Rattus norvegicus Nrn1 – Neuritin

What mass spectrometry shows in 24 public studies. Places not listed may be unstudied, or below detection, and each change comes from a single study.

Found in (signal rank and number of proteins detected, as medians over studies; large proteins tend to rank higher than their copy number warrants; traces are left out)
- medial prefrontal cortex [rank 710 of 4500 (1 study)]
- cerebral cortex [rank 700 of 3900 (1 study)]
- PC12 cells [rank 1000 of 3600 (1 study)]
- cultured neuronal cells [rank 1600 of 6300 (1 study)]
- brain [rank 1800 of 3600 (4 studies, 1700 to 2700)]
- hippocampus [rank 2300 of 5200 (6 studies, 660 to 3300)]
- frontal cortex [rank 2500 of 5800 (2 studies, 2200 to 2900)]
- neocortex [rank 1900 of 3300 (1 study)]
- medial amygdala [rank 2300 of 4500 (1 study)]
- nucleus accumbens [rank 2700 of 5900 (2 studies, 900 to 4500)]
- spinal cord [rank 2500 of 4900 (3 studies, 1900 to 4300)]
- lateral septum [rank 2400 of 3800 (1 study)]

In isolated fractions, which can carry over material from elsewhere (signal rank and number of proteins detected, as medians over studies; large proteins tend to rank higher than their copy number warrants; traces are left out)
- cultured neuronal cells, culture medium [rank 250 of 2900 (1 study)]
- brain, synaptic vesicles [rank 580 of 3200 (1 study)]
- frontal cortex, synaptosomes [rank 1600 of 6700 (1 study)]

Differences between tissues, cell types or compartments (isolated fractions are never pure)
- synaptic vesicle fraction vs synaptosome fraction [Rattus norvegicus brain]: 1.8x lower (n=3)